**Estrogen receptor RIME interactome versus rabbit IgG in Nutlin-treated human MCF7 breast cancer cells (1 to 159 of 318)**

MCF7 is an ER+ luminal breast cancer cell line with wild-type p53. Nutlin blocks MDM2, the ubiquitin ligase that normally keeps p53 levels low, so treatment rapidly stabilizes and activates p53. Cells were treated with 5 µM Nutlin for 3 h, crosslinked, and chromatin-associated proteins near the estrogen receptor were captured by RIME with an anti-ER antibody and compared with a rabbit IgG control.

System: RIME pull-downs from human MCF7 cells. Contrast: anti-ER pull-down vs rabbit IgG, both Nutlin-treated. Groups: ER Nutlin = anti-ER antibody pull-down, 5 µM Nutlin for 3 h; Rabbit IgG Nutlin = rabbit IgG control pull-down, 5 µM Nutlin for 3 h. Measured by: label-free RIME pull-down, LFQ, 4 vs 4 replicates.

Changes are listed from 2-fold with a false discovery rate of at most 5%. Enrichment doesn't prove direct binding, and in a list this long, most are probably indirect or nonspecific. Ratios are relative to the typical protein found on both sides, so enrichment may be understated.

Of 1385 proteins compared, 318 were enriched.

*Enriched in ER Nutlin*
UBR4: 2000x, 4/4 agree, q=7e-08; GREB1: 1900x, 4/4 agree, q=1e-09; CCAR1: 310x, 4/4 agree, q=2e-08; ESR1: 270x, 4/4 agree, q=5e-07; BAG6: 260x, 4/4 agree, q=1e-07; UBL4A: 130x, 4/4 agree, q=2e-08; ZNF326: 62x, 4/4 agree, q=1e-07; DDX42: 61x, 4/4 agree, q=1e-09; TP53: 60x, 4/4 agree, q=8e-05; PARN: 57x, 4/4 agree, q=1e-07.
AKAP8: 40x, 4/4 agree, q=3e-07; RAVER1: 30x, 4/4 agree, q=2e-06; CPSF1: 27x, 4/4 agree, q=2e-08; MYEF2: 26x, 4/4 agree, q=7e-06; XPO5: 26x, 4/4 agree, q=9e-08; HNRNPUL1: 21x, 4/4 agree, q=3e-09; SUPT5H: 20x, 4/4 agree, q=1e-05; MTA2: 19x, 4/4 agree, q=4e-05; SRRT: 19x, 4/4 agree, q=1e-06; ZNF217: 19x, 4/4 agree, q=2e-07.
DNMT1: 19x, 4/4 agree, q=9e-07; ZFR: 16x, 4/4 agree, q=2e-07; GTPBP4: 16x, 4/4 agree, q=2e-08; HNRNPLL: 16x, 4/4 agree, q=2e-07; AKAP8L: 15x, 4/4 agree, q=3e-06; RBM12: 15x, 4/4 agree, q=1e-05; PSME3: 14x, 4/4 agree, q=9e-08; MRPL37: 13x, 4/4 agree, q=4e-06; SAFB: 13x, 4/4 agree, q=4e-05; NUDT16L1: 12x, 4/4 agree, q=2e-08.
WDR33: 12x, 4/4 agree, q=6e-06; HGS: 12x, 4/4 agree, q=0.0003; SAFB2: 12x, 4/4 agree, q=2e-07; GET4: 12x, 4/4 agree, q=2e-08; GATA3: 12x, 4/4 agree, q=1e-07; PPM1G: 11x, 4/4 agree, q=4e-06; ZNF638: 11x, 4/4 agree, q=9e-08; TBL1XR1: 11x, 4/4 agree, q=7e-06; NKRF: 11x, 4/4 agree, q=6e-05; CPSF7: 10x, 4/4 agree, q=0.0001.
NXF1: 10x, 4/4 agree, q=5e-05; NR2F2/NR2F1: 10x, 4/4 agree, q=4e-06; GLUD1/GLUD2: 10x, 4/4 agree, q=7e-05; RBM15: 10x, 4/4 agree, q=3e-05; SUPT6H: 10x, 4/4 agree, q=0.0006; PES1: 9.8x, 4/4 agree, q=1e-06; TCERG1: 9.7x, 4/4 agree, q=1e-05; STAM: 8.8x, 4/4 agree, q=3e-05; U2SURP: 8.2x, 4/4 agree, q=0.0007; YLPM1: 8.1x, 4/4 agree, q=3e-06.
CSTF3: 8.1x, 4/4 agree, q=2e-05; BRIX1: 8.1x, 4/4 agree, q=5e-05; RBM10: 8.1x, 4/4 agree, q=2e-05; GATAD2A: 7.9x, 4/4 agree, q=3e-05; HDAC1: 7.6x, 4/4 agree, q=3e-07; USP7: 6.8x, 4/4 agree, q=0.0001; MRPL16: 6.6x, 4/4 agree, q=0.0001; SON: 6.5x, 4/4 agree, q=3e-05; RBM17: 6.5x, 4/4 agree, q=4e-06; SMARCD2: 6.3x, 4/4 agree, q=0.0002.
ADAR: 6.2x, 4/4 agree, q=0.0003; FLII: 6.1x, 4/4 agree, q=0.0002; MBNL1: 6.1x, 4/4 agree, q=0.0002; DDX21: 6x, 4/4 agree, q=0.002; HNRNPUL2: 5.9x, 4/4 agree, q=4e-07; MOV10: 5.8x, 4/4 agree, q=0.002; TRIM33: 5.8x, 4/4 agree, q=0.0004; RPA1: 5.7x, 4/4 agree, q=8e-05; CTBP2: 5.6x, 4/4 agree, q=8e-05; GMPS: 5.5x, 4/4 agree, q=0.0001.
PDS5B: 5.5x, 4/4 agree, q=0.0007; TAF15: 5.5x, 4/4 agree, q=5e-05; FAM50A: 5.4x, 4/4 agree, q=6e-05; CHD4: 5.4x, 4/4 agree, q=1e-05; HNRNPDL: 5.4x, 4/4 agree, q=4e-07; HNRNPK: 5.3x, 4/4 agree, q=2e-08; RCOR1: 5.2x, 4/4 agree, q=0.0003; SF1: 5.2x, 4/4 agree, q=3e-06; ZEB1: 5.1x, 4/4 agree, q=0.0008; HNRNPF: 5.1x, 4/4 agree, q=6e-09.
DDX27: 5.1x, 4/4 agree, q=3e-05; PAPSS1: 5x, 4/4 agree, q=0.0002; HNRNPD: 5x, 4/4 agree, q=1e-07; HNRNPR: 5x, 4/4 agree, q=7e-07; PRPF3: 4.9x, 4/4 agree, q=0.0005; CTBP1: 4.8x, 4/4 agree, q=2e-05; MRPL38: 4.8x, 4/4 agree, q=0.003; HNRNPH1: 4.7x, 4/4 agree, q=8e-08; CDC5L: 4.6x, 4/4 agree, q=0.0001; FEN1: 4.6x, 4/4 agree, q=4e-07.
HNRNPL: 4.5x, 4/4 agree, q=2e-08; XRN2: 4.4x, 4/4 agree, q=2e-07; ESRP2: 4.3x, 4/4 agree, q=0.0005; HNRNPH3: 4.2x, 4/4 agree, q=5e-07; ANXA11: 4.2x, 4/4 agree, q=0.0003; KHDRBS1: 4.1x, 4/4 agree, q=8e-08; AP2A1: 4x, 4/4 agree, q=0.002; CCAR2: 4x, 4/4 agree, q=7e-07.

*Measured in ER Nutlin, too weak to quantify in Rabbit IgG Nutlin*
EXD2: 4/4 replicates; GTPBP2: 4/4 replicates; SQSTM1: 4/4 replicates; KCMF1: 4/4 replicates; BCCIP: 4/4 replicates; MRPL28: 4/4 replicates; NCOA3: 4/4 replicates; ARID3A: 4/4 replicates; ITGB4: 4/4 replicates; PHF12: 4/4 replicates; RXRA: 4/4 replicates; TFAP2C: 4/4 replicates; GATAD1: 4/4 replicates; WBP2: 4/4 replicates; UBR7: 4/4 replicates; MIS18A: 4/4 replicates.
MRPL40: 4/4 replicates; MRPL45: 4/4 replicates; MIDEAS: 4/4 replicates; C4A/C4B: 4/4 replicates; HAT1: 4/4 replicates; RPL7L1: 4/4 replicates; GRHL2: 4/4 replicates; TLK2: 4/4 replicates; TRIM24: 4/4 replicates; SSBP2/SSBP3/SSBP4: 4/4 replicates; ESRRA: 4/4 replicates; LDB1: 4/4 replicates; EP300: 4/4 replicates; MRPL41: 4/4 replicates; DIPK2A: 4/4 replicates; LSM4: 4/4 replicates.
WDR5: 4/4 replicates; VRK1: 4/4 replicates; MRPL47: 4/4 replicates; ZNF703/ZNF503: 4/4 replicates; KDM5A: 4/4 replicates; RBPMS: 4/4 replicates; RIPK2: 4/4 replicates; TLE1/TLE2: 4/4 replicates; PM20D2: 4/4 replicates; RIF1: 4/4 replicates; INPP4B: 4/4 replicates; INPP4A: 4/4 replicates; MORF4L1: 4/4 replicates; CPSF2: 4/4 replicates; HMCES: 4/4 replicates; RECQL: 4/4 replicates.
BYSL: 4/4 replicates; ASS1: 4/4 replicates; MIS18BP1: 4/4 replicates; PPP1R8: 4/4 replicates; SIN3B: 4/4 replicates; NCOR2: 4/4 replicates; ZMIZ2: 4/4 replicates; JUNB: 4/4 replicates; RBM22: 4/4 replicates; EMSY: 4/4 replicates; NACC1: 4/4 replicates; PRMT6: 4/4 replicates; STAM2: 4/4 replicates.

The estrogen receptor is strongly enriched together with GREB1, NCOA3 and the nuclear receptor RXRA, and p53 itself is co-captured in the ER pull-downs after Nutlin. Crosslinking means co-purified proteins can be chromatin neighbours rather than direct binders.